Metabolites identified in activated OT-1 mouse T cells

T cells carrying the OT-1 receptor, which recognises a fragment of chicken ovalbumin, were isolated from mouse spleens and activated in culture with anti-CD3/CD28 beads. The material combines cells from two lines that both carry an ATF4 transgene, one of which also carries E8I-Cre, a recombinase active in CD8 T cells. ATF4 is the transcription factor of the integrated stress response. Hydrophilic metabolites were extracted in cold methanol and identified by liquid chromatography–tandem mass spectrometry.

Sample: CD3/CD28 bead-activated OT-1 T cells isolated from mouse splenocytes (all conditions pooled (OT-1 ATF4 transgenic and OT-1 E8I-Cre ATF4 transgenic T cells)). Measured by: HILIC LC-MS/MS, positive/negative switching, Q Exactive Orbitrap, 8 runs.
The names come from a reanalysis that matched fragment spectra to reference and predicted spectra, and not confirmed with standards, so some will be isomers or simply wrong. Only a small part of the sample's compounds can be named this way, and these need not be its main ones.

5'-Methylthioadenosine: found in 8 of 8 runs; Citric acid: found in 8 of 8 runs; Citrulline: found in 8 of 8 runs; Spermidine: found in 8 of 8 runs; Spermine: found in 8 of 8 runs; N1-Acetylspermidine: found in 6 of 8 runs; Phosphocholine: found in 6 of 8 runs; S-Adenosylmethionine: found in 6 of 8 runs; UDP: found in 6 of 8 runs; Malic acid: found in 5 of 8 runs; Taurine: found in 4 of 8 runs; GABA: found in 2 of 8 runs; GDP: found in 2 of 8 runs; Threonic acid: found in 2 of 8 runs.

Polyamine metabolism stands out: spermidine, spermine and N1-acetylspermidine appear together with S-adenosylmethionine and 5'-methylthioadenosine, a by-product of polyamine synthesis, a pathway that activated T cells switch on strongly. The TCA-cycle intermediates citrate and malate and the nucleotides UDP and GDP were also identified. Because cells from both genotypes are pooled, the list is not specific to either one.